Methanococcus maripaludis rpo1C DNA-directed RNA polymerase subunit Rpo1C [Q6LXI7]

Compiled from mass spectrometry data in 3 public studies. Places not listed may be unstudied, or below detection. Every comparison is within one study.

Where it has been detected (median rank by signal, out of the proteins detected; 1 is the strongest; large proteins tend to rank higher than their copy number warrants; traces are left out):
* cultured cells  rank 210 of 730 (3 studies, 200 to 220)
* cultured cells (Methanococcus maripaludis with Desulfovibrio vulgaris)  rank 920 of 3000 (1 study)

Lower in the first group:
* syntrophic coculture of Methanococcus maripaludis and Desulfovibrio vulgaris; HR2 coculture sample 300 vs ancestral coculture: 1.8x (n=5)
* syntrophic coculture of Methanococcus maripaludis and Desulfovibrio vulgaris; HR2 coculture sample 1000 vs ancestral coculture: 2x (n=5)